Title: Gtf3c1 General transcription factor 3C polypeptide 1, Rattus norvegicus

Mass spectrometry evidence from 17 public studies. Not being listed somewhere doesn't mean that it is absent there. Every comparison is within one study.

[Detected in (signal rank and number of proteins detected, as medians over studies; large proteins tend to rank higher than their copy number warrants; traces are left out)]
R28 cells	no. 400 of 4200 (1 study)
INS-1 832/13 cells	no. 1100 of 3200 (1 study)
heart primordium	no. 1800 of 7200 (1 study)
primitive heart tube	no. 2300 of 7100 (1 study)
cultured neuronal cells	no. 2400 of 6300 (1 study)
INS-1E cells	no. 3000 of 10000 (1 study)
astrocytes	no. 1900 of 3700 (1 study)
INS-1 cells	no. 2600 of 5000 (1 study)
neurointermediate lobe of pituitary	no. 3200 of 7400 (2 studies, 2300 to 4100)
heart	no. 3500 of 6700 (1 study)
thymus	no. 2600 of 3800 (1 study)
liver	no. 2800 of 4100 (1 study)
atrial cardiomyocytes	no. 2900 of 4400 (1 study)
left ventricle	no. 3600 of 5400 (1 study)
frontal cortex	no. 4600 of 6700 (1 study)

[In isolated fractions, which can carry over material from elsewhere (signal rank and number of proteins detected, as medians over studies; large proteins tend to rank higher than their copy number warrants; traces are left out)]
INS-1E cells, nucleus	no. 1300 of 9300 (1 study)
INS-1E cells, membranes	no. 1600 of 9300 (1 study)
L6 myoblasts, membranes	no. 1300 of 6200 (1 study)

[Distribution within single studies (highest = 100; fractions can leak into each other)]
fractions of INS-1E cells: nucleus 100, membranes 52, whole 23, cytoplasm 4

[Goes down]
rat alveolar macrophage NR8383 cells; iE-DAP with CDX vs iE-DAP alone: 1.7× (n=4)

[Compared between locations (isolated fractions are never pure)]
Rattus norvegicus INS-1E cells; cytoplasm vs total lysate: 7.1× lower (n=3)
Rattus norvegicus INS-1E cells; membrane fraction vs total lysate: 1.8× higher (n=3)
Rattus norvegicus INS-1E cells; nucleus vs total lysate: 4.1× higher (n=3)